Aspergillus fumigatus eglC – Probable glucan endo-1,3-beta-glucosidase eglC

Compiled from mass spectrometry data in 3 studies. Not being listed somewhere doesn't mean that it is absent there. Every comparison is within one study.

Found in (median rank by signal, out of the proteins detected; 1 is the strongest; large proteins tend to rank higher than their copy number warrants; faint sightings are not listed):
• mycelium — rank 410 of 1400 (2 studies, 71 to 740)

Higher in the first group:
• swollen conidia (4 h) vs resting conidia, in conidia of Aspergillus fumigatus, surface proteins released by trypsin shaving: 6.4-fold (n=3)
• tebuconazole (0.5 µg/mL, 24 h) vs untreated, in mycelium of Aspergillus fumigatus ATCC 40014 grown in YPD broth: 1.5-fold (n=3)